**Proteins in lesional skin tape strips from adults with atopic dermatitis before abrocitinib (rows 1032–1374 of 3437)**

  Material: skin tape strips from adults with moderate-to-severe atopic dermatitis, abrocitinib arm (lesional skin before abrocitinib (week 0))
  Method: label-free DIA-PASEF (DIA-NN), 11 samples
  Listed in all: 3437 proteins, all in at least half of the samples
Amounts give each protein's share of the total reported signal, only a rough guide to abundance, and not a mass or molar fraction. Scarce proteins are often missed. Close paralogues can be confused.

Rank	Symbol	Description	Share (ppm)
1032	PADI1	Protein-arginine deiminase type-1	84
1033	MAT2B	Methionine adenosyltransferase 2 subunit beta	84
1034	COPG1	Coatomer subunit gamma-1	84
1035	SCRN2	Secernin-2	84
1036	ATP6V1H	V-type proton ATPase subunit H	84
1037	DCTN3	Dynactin subunit 3	84
1038	RPS17	Small ribosomal subunit protein eS17	84
1039	CLINT1	Clathrin interactor 1	84
1040	MX1	Interferon-induced GTP-binding protein Mx1	84
1041	DYNC1LI1	Cytoplasmic dynein 1 light intermediate chain 1	84
1042	IFI16	Gamma-interferon-inducible protein 16	84
1043	MAPK14	Mitogen-activated protein kinase 14	84
1044	ACP1	Low molecular weight phosphotyrosine protein phosphatase	83
1045	TXNDC5	Thioredoxin domain-containing protein 5	83
1046	BLVRA	Biliverdin reductase A	83
1047	PRPS2	Ribose-phosphate pyrophosphokinase 2	83
1048	SRCAP	Helicase SRCAP	83
1049	FH	Fumarate hydratase, mitochondrial	83
1050	PRSS27	Serine protease 27	83
1051	YWHAH	14-3-3 protein eta	83
1052	HLA-DPB1	HLA class II histocompatibility antigen, DP beta 1 chain	83
1053	TM9SF2	Transmembrane 9 superfamily member 2	83
1054	PRKCSH	Glucosidase 2 subunit beta	83
1055	PAFAH1B3	Platelet-activating factor acetylhydrolase IB subunit alpha1	83
1056	GMPR2	GMP reductase 2	83
1057	ELOB	Elongin-B	83
1058	DHX15	ATP-dependent RNA helicase DHX15	82
1059	HECTD1	E3 ubiquitin-protein ligase HECTD1	82
1060	ATP6V1C2	V-type proton ATPase subunit C 2	82
1061	ABI1	Abl interactor 1	82
1062	ARSF	Arylsulfatase F	82
1063	COASY	Bifunctional coenzyme A synthase	82
1064	KLKB1	Plasma kallikrein	82
1065	AP1B1	AP-1 complex subunit beta-1	81
1066	DHRS1	Dehydrogenase/reductase SDR family member 1	81
1067	TXNDC17	Thioredoxin domain-containing protein 17	81
1068	MTAP	S-methyl-5'-thioadenosine phosphorylase	81
1069	PMVK	Phosphomevalonate kinase	81
1070	PSAT1	Phosphoserine aminotransferase	81
1071	TAP1	Antigen peptide transporter 1	81
1072	GPHN	Gephyrin	81
1073	DDX19A	ATP-dependent RNA helicase DDX19A	81
1074	ALOX15	Polyunsaturated fatty acid lipoxygenase ALOX15	80
1075	PDIA4	Protein disulfide-isomerase A4	80
1076	RPS6KA3	Ribosomal protein S6 kinase alpha-3	80
1077	FARSB	Phenylalanine--tRNA ligase beta subunit	80
1078	PLIN3	Perilipin-3	80
1079	EFHD2	EF-hand domain-containing protein D2	79
1080	ANP32B	Acidic leucine-rich nuclear phosphoprotein 32 family member B	79
1081	TUFT1	Tuftelin	79
1082	PPCS	Phosphopantothenate--cysteine ligase	79
1083	ITGAM	Integrin alpha-M	79
1084	UBR4	E3 ubiquitin-protein ligase UBR4	79
1085	MNDA	Myeloid cell nuclear differentiation antigen	79
1086	NDRG1	Protein NDRG1	79
1087	RCC2	Protein RCC2	79
1088	UCHL3	Ubiquitin carboxyl-terminal hydrolase isozyme L3	79
1089	HSD17B12	Very-long-chain 3-oxoacyl-CoA reductase	79
1090	HMOX2	Heme oxygenase 2	79
1091	PDLIM5	PDZ and LIM domain protein 5	78
1092	CARD18	Caspase recruitment domain-containing protein 18	78
1093	ESD	S-formylglutathione hydrolase	78
1094	STAT3	Signal transducer and activator of transcription 3	78
1095	SH3GL1	Endophilin-A2	78
1096	SERPINA4	Kallistatin	78
1097	ORM2	Alpha-1-acid glycoprotein 2	78
1098	PSMB9	Proteasome subunit beta type-9	77
1099	SF3B3	Splicing factor 3B subunit 3	77
1100	RAB22A	Ras-related protein Rab-22A	77
1101	C1S	Complement C1s subcomponent	77
1102	DUOX1	Dual oxidase 1	77
1103	DNPEP	Aspartyl aminopeptidase	77
1104	VKORC1	Vitamin K epoxide reductase complex subunit 1	77
1105	PLA2G4D	Cytosolic phospholipase A2 delta	77
1106	SBDS	Ribosome maturation protein SBDS	77
1107	RABIF	Guanine nucleotide exchange factor MSS4	77
1108	STT3A	Dolichyl-diphosphooligosaccharide--protein glycosyltransferase subunit STT3A	77
1109	EHD4	EH domain-containing protein 4	76
1110	NPC2	NPC intracellular cholesterol transporter 2	76
1111	ADPRS	ADP-ribosylhydrolase ARH3	76
1112	SRP9	Signal recognition particle 9 kDa protein	76
1113	TTC39B	Tetratricopeptide repeat protein 39B	76
1114	EWSR1	RNA-binding protein EWS	76
1115	SNX9	Sorting nexin-9	76
1116	DNASE1L2	Deoxyribonuclease-1-like 2	76
1117	CD47	Leukocyte surface antigen CD47	76
1118	DYNC1LI2	Cytoplasmic dynein 1 light intermediate chain 2	75
1119	GAN	Gigaxonin	75
1120	DTD1	D-aminoacyl-tRNA deacylase 1	75
1121	TSN	Translin	75
1122	ACACA	Acetyl-CoA carboxylase 1	75
1123	TUFM	Elongation factor Tu, mitochondrial	75
1124	HSPB8	Heat shock protein beta-8	75
1125	CLIP1	CAP-Gly domain-containing linker protein 1	74
1126	CARS1	Cysteine--tRNA ligase, cytoplasmic	74
1127	DPYD	Dihydropyrimidine dehydrogenase [NADP(+)]	74
1128	NAXE	NAD(P)H-hydrate epimerase	74
1129	PLAA	Phospholipase A-2-activating protein	74
1130	TST	Thiosulfate sulfurtransferase	74
1131	HDAC1	Histone deacetylase 1	74
1132	SMPD1	Sphingomyelin phosphodiesterase	74
1133	OXSR1	Serine/threonine-protein kinase OSR1	74
1134	EML4	Echinoderm microtubule-associated protein-like 4	73
1135	UBE2L3	Ubiquitin-conjugating enzyme E2 L3	73
1136	G3BP1	Ras GTPase-activating protein-binding protein 1	73
1137	KTN1	Kinectin	73
1138	SKP1	S-phase kinase-associated protein 1	73
1139	ESYT3	Extended synaptotagmin-3	73
1140	RIGI	Antiviral innate immune response receptor RIG-I	73
1141	GDI1	Rab GDP dissociation inhibitor alpha	73
1142	DDX1	ATP-dependent RNA helicase DDX1	73
1143	ERG28	Ergosterol biosynthetic protein 28 homolog	73
1144	STIM1	Stromal interaction molecule 1	73
1145	WDR91	WD repeat-containing protein 91	72
1146	ACSL1	Long-chain-fatty-acid--CoA ligase 1	72
1147	NCKAP1	Nck-associated protein 1	72
1148	GARS1	Glycine--tRNA ligase	72
1149	ECH1	Delta(3,5)-Delta(2,4)-dienoyl-CoA isomerase, mitochondrial	72
1150	LHPP	Phospholysine phosphohistidine inorganic pyrophosphate phosphatase	72
1151	REXO2	Oligoribonuclease, mitochondrial	72
1152	NAGA	Alpha-N-acetylgalactosaminidase	72
1153	PABPN1	Polyadenylate-binding protein 2	72
1154	TPRG1	Tumor protein p63-regulated gene 1 protein	72
1155	THEM5	Acyl-coenzyme A thioesterase THEM5	72
1156	TOM1	Target of Myb1 membrane trafficking protein	72
1157	EMC3	ER membrane protein complex subunit 3	72
1158	TMCO1	Calcium load-activated calcium channel	72
1159	PGM1	Phosphoglucomutase-1	72
1160	BZW2	eIF5-mimic protein 1	72
1161	SEC61A1	Protein transport protein Sec61 subunit alpha isoform 1	71
1162	BNIPL	Bcl-2/adenovirus E1B 19 kDa-interacting protein 2-like protein	71
1163	PRMT5	Protein arginine N-methyltransferase 5	71
1164	SPCS2	Signal peptidase complex subunit 2	71
1165	GAA	Lysosomal alpha-glucosidase	71
1166	OAS3	2'-5'-oligoadenylate synthase 3	71
1167	UFL1	E3 UFM1-protein ligase 1	71
1168	PARP9	Protein mono-ADP-ribosyltransferase PARP9	71
1169	TAP2	Antigen peptide transporter 2	71
1170	CLEC3B	Tetranectin	71
1171	MAGOH/MAGOHB	Protein mago nashi homolog	71
1172	RASAL1	RasGAP-activating-like protein 1	71
1173	ARL5B	ADP-ribosylation factor-like protein 5B	71
1174	GRHPR	Glyoxylate reductase/hydroxypyruvate reductase	71
1175	EIF3D	Eukaryotic translation initiation factor 3 subunit D	71
1176	PPP1CB	Serine/threonine-protein phosphatase PP1-beta catalytic subunit	70
1177	SEC24C	Protein transport protein Sec24C	70
1178	USP14	Ubiquitin carboxyl-terminal hydrolase 14	70
1179	CARHSP1	Calcium-regulated heat-stable protein 1	70
1180	UQCRFS1	Cytochrome b-c1 complex subunit Rieske, mitochondrial	70
1181	EIF3L	Eukaryotic translation initiation factor 3 subunit L	70
1182	SYNE2	Nesprin-2	70
1183	SNRPD1	Small nuclear ribonucleoprotein Sm D1	70
1184	VBP1	Prefoldin subunit 3	69
1185	IGHV3-64D	Immunoglobulin heavy variable 3-64D	69
1186	IL36A	Interleukin-36 alpha	69
1187	APOBEC3A	DNA dC->dU-editing enzyme APOBEC-3A	69
1188	ARF5	ADP-ribosylation factor 5	69
1189	CNP	2',3'-cyclic-nucleotide 3'-phosphodiesterase	69
1190	ESYT1	Extended synaptotagmin-1	69
1191	VSIG10L	V-set and immunoglobulin domain-containing protein 10-like	69
1192	STK10	Serine/threonine-protein kinase 10	69
1193	STAP2	Signal-transducing adaptor protein 2	69
1194	KRT24	Keratin, type I cytoskeletal 24	69
1195	RUVBL1	RuvB-like 1	69
1196	PRDX3	Thioredoxin-dependent peroxide reductase, mitochondrial	69
1197	CORO1C	Coronin-1C	69
1198	DPM1	Dolichol-phosphate mannosyltransferase subunit 1	69
1199	SNRPD2	Small nuclear ribonucleoprotein Sm D2	68
1200	SRXN1	Sulfiredoxin-1	68
1201	USP15	Ubiquitin carboxyl-terminal hydrolase 15	68
1202	DCTN1	Dynactin subunit 1	68
1203	MEMO1	Protein MEMO1	68
1204	SEPTIN5	Septin-5	68
1205	SF3A1	Splicing factor 3A subunit 1	68
1206	UBL3	Ubiquitin-like protein 3	68
1207	PTBP1	Polypyrimidine tract-binding protein 1	68
1208	PLA2G4F	Cytosolic phospholipase A2 zeta	68
1209	CAMP	Cathelicidin antimicrobial peptide	67
1210	KLC3	Kinesin light chain 3	67
1211	TPM2	Tropomyosin beta chain	67
1212	SERPINF1	Pigment epithelium-derived factor	67
1213	IGLV3-9	Immunoglobulin lambda variable 3-9	67
1214	RPS24	Small ribosomal subunit protein eS24	67
1215	SLC25A11	Mitochondrial 2-oxoglutarate/malate carrier protein	67
1216	MARS1	Methionine--tRNA ligase, cytoplasmic	67
1217	MPST	3-mercaptopyruvate sulfurtransferase	67
1218	U2AF2	Splicing factor U2AF 65 kDa subunit	66
1219	NRDC	Nardilysin	66
1220	HSD17B10	3-hydroxyacyl-CoA dehydrogenase type-2	66
1221	FUCA1	Tissue alpha-L-fucosidase	66
1222	IPO5	Importin-5	66
1223	MYO1C	Unconventional myosin-Ic	66
1224	IDH2	Isocitrate dehydrogenase [NADP], mitochondrial	66
1225	EIF1	Eukaryotic translation initiation factor 1	66
1226	SYNGR1	Synaptogyrin-1	66
1227	TM7SF2	Delta(14)-sterol reductase TM7SF2	66
1228	SSRP1	FACT complex subunit SSRP1	66
1229	SAMHD1	Deoxynucleoside triphosphate triphosphohydrolase SAMHD1	66
1230	UFM1	Ubiquitin-fold modifier 1	66
1231	AKR1A1	Aldo-keto reductase family 1 member A1	66
1232	FUBP1	Far upstream element-binding protein 1	66
1233	POLD1	DNA polymerase delta catalytic subunit	66
1234	SCP2	Sterol carrier protein 2	65
1235	C6	Complement component C6	65
1236	AP3B1	AP-3 complex subunit beta-1	65
1237	IGFALS	Insulin-like growth factor-binding protein complex acid labile subunit	65
1238	MVD	Diphosphomevalonate decarboxylase	65
1239	LSS	Lanosterol synthase	65
1240	EFTUD2	116 kDa U5 small nuclear ribonucleoprotein component	65
1241	SRP54	Signal recognition particle subunit SRP54	65
1242	CLUH	Clustered mitochondria protein homolog	65
1243	PCYT1A	Choline-phosphate cytidylyltransferase A	65
1244	ALYREF	THO complex subunit 4	65
1245	SHTN1	Shootin-1	65
1246	NUP93	Nuclear pore complex protein Nup93	65
1247	ACTL6A	Actin-like protein 6A	64
1248	ST13P4	Putative protein FAM10A4	64
1249	CLPTM1	Putative lipid scramblase CLPTM1	64
1250	STOM	Stomatin	64
1251	RANGAP1	Ran GTPase-activating protein 1	64
1252	DPYSL2	Dihydropyrimidinase-related protein 2	64
1253	RPL32	Large ribosomal subunit protein eL32	64
1254	PRPF8	Pre-mRNA-processing-splicing factor 8	64
1255	LRRC47	Leucine-rich repeat-containing protein 47	64
1256	SELENOT	Thioredoxin reductase-like selenoprotein T	64
1257	PEX11B	Peroxisomal membrane protein 11B	64
1258	DDX39B	Spliceosome RNA helicase DDX39B	64
1259	HDLBP	Vigilin	63
1260	PRKAR2A	cAMP-dependent protein kinase type II-alpha regulatory subunit	63
1261	GPX4	Phospholipid hydroperoxide glutathione peroxidase GPX4	63
1262	NDUFB10	NADH dehydrogenase [ubiquinone] 1 beta subcomplex subunit 10	63
1263	TMT1A	Thiol S-methyltransferase TMT1A	63
1264	SIRT2	NAD-dependent protein deacetylase sirtuin-2	63
1265	CTNND1	Catenin delta-1	63
1266	DBNL	Drebrin-like protein	63
1267	GNPDA1	Glucosamine-6-phosphate deaminase 1	63
1268	RBMX	RNA-binding motif protein, X chromosome	63
1269	TMED5	Transmembrane emp24 domain-containing protein 5	63
1270	NDUFS2	NADH dehydrogenase [ubiquinone] iron-sulfur protein 2, mitochondrial	63
1271	PRDX4	Peroxiredoxin-4	63
1272	LMO7	LIM domain only protein 7	63
1273	SIAE	Sialate O-acetylesterase	63
1274	UGGT1	UDP-glucose:glycoprotein glucosyltransferase 1	63
1275	RETN	Resistin	63
1276	BAG3	BAG family molecular chaperone regulator 3	63
1277	RAB38	Ras-related protein Rab-38	62
1278	TSPO	Translocator protein	62
1279	ALDH16A1	Aldehyde dehydrogenase family 16 member A1	62
1280	GBE1	1,4-alpha-glucan-branching enzyme	62
1281	SGPL1	Sphingosine-1-phosphate lyase 1	62
1282	PLBD2	Putative phospholipase B-like 2	62
1283	ARFGAP2	ADP-ribosylation factor GTPase-activating protein 2	62
1284	COX6B1	Cytochrome c oxidase subunit 6B1	62
1285	BUB3	Mitotic checkpoint protein BUB3	62
1286	LUC7L2	Putative RNA-binding protein Luc7-like 2	62
1287	TRIM28	Transcription intermediary factor 1-beta	62
1288	MUCL1	Mucin-like protein 1	62
1289	PRXL2A	Peroxiredoxin-like 2A	62
1290	PPP4C	Serine/threonine-protein phosphatase 4 catalytic subunit	62
1291	EIF2A	Eukaryotic translation initiation factor 2A	62
1292	NMI	N-myc-interactor	62
1293	PI4K2A	Phosphatidylinositol 4-kinase type 2-alpha	62
1294	CACYBP	Calcyclin-binding protein	62
1295	DYNLT3	Dynein light chain Tctex-type 3	62
1296	PITPNA	Phosphatidylinositol transfer protein alpha isoform	62
1297	SMPD4	Sphingomyelin phosphodiesterase 4	62
1298	ATP6AP2	Renin receptor	62
1299	UBE2K	Ubiquitin-conjugating enzyme E2 K	61
1300	FAHD2A	Oxaloacetate tautomerase FAHD2A, mitochondrial	61
1301	VPS18	Vacuolar protein sorting-associated protein 18 homolog	61
1302	UBA6	Ubiquitin-like modifier-activating enzyme 6	61
1303	AGL	Glycogen debranching enzyme	61
1304	NPLOC4	Nuclear protein localization protein 4 homolog	61
1305	C7	Complement component C7	61
1306	AK4	Adenylate kinase 4, mitochondrial	61
1307	SPCS3	Signal peptidase complex subunit 3	61
1308	LAMTOR2	Ragulator complex protein LAMTOR2	61
1309	DHRS7B	Dehydrogenase/reductase SDR family member 7B	61
1310	ERAP1	Endoplasmic reticulum aminopeptidase 1	61
1311	ERMP1	Endoplasmic reticulum metallopeptidase 1	61
1312	HSPH1	Heat shock protein 105 kDa	61
1313	CD55	Complement decay-accelerating factor	61
1314	GMPS	GMP synthase [glutamine-hydrolyzing]	61
1315	HABP2	Factor VII-activating protease	61
1316	ATP1B1	Sodium/potassium-transporting ATPase subunit beta-1	60
1317	NUP98	Nuclear pore complex protein Nup98-Nup96	60
1318	ABCE1	ATP-binding cassette sub-family E member 1	60
1319	ZNF185	Zinc finger protein 185	60
1320	GLA	Alpha-galactosidase A	60
1321	BPNT1	3'(2'),5'-bisphosphate nucleotidase 1	60
1322	IPO7	Importin-7	60
1323	HK2	Hexokinase-2	60
1324	SNRNP70	U1 small nuclear ribonucleoprotein 70 kDa	60
1325	ITPKC	Inositol-trisphosphate 3-kinase C	60
1326	FARSA	Phenylalanine--tRNA ligase alpha subunit	60
1327	CMAS	N-acylneuraminate cytidylyltransferase	60
1328	SLC27A4	Long-chain fatty acid transport protein 4	60
1329	H6PD	GDH/6PGL endoplasmic bifunctional protein	60
1330	CSNK1E	Casein kinase I isoform epsilon	60
1331	MOB4	MOB-like protein phocein	60
1332	PBDC1	Protein PBDC1	60
1333	HNRNPR	Heterogeneous nuclear ribonucleoprotein R	59
1334	WARS1	Tryptophan--tRNA ligase, cytoplasmic	59
1335	TMEM45A	Transmembrane protein 45A	59
1336	SF3B1	Splicing factor 3B subunit 1	59
1337	NONO	Non-POU domain-containing octamer-binding protein	59
1338	GLB1	Beta-galactosidase	59
1339	FKBP2	Peptidyl-prolyl cis-trans isomerase FKBP2	59
1340	C8B	Complement component C8 beta chain	59
1341	NCF2	Neutrophil cytosol factor 2	59
1342	ACER1	Alkaline ceramidase 1	59
1343	GPX1	Glutathione peroxidase 1	59
1344	IGLV3-25	Immunoglobulin lambda variable 3-25	59
1345	IPO4	Importin-4	59
1346	NUCB1	Nucleobindin-1	58
1347	ISOC1	Isochorismatase domain-containing protein 1	58
1348	TEX264	Testis-expressed protein 264	58
1349	ANKFY1	Rabankyrin-5	58
1350	SNU13	NHP2-like protein 1	58
1351	ESRP1	Epithelial splicing regulatory protein 1	58
1352	MYO18A	Unconventional myosin-XVIIIa	58
1353	XPO1	Exportin-1	58
1354	FNTB	Protein farnesyltransferase subunit beta	58
1355	CYBB	NADPH oxidase 2	58
1356	PLD2	Phospholipase D2	58
1357	EIF3J	Eukaryotic translation initiation factor 3 subunit J	58
1358	EEF1E1	Eukaryotic translation elongation factor 1 epsilon-1	58
1359	DIP2B	Disco-interacting protein 2 homolog B	58
1360	NDUFB4	NADH dehydrogenase [ubiquinone] 1 beta subcomplex subunit 4	58
1361	AIMP1	Aminoacyl tRNA synthase complex-interacting multifunctional protein 1	58
1362	OPLAH	5-oxoprolinase	58
1363	PSME3	Proteasome activator complex subunit 3	58
1364	SH3GLB2	Endophilin-B2	58
1365	UBQLN1	Ubiquilin-1	58
1366	HEXA	Beta-hexosaminidase subunit alpha	58
1367	UAP1	UDP-N-acetylhexosamine pyrophosphorylase	58
1368	HUWE1	E3 ubiquitin-protein ligase HUWE1	57
1369	VPS35L	VPS35 endosomal protein-sorting factor-like	57
1370	NRM	Nurim	57
1371	IGLV2-18	Immunoglobulin lambda variable 2-18	57
1372	SEPTIN9	Septin-9	57
1373	CFHR1	Complement factor H-related protein 1	57
1374	TACC2	Transforming acidic coiled-coil-containing protein 2	57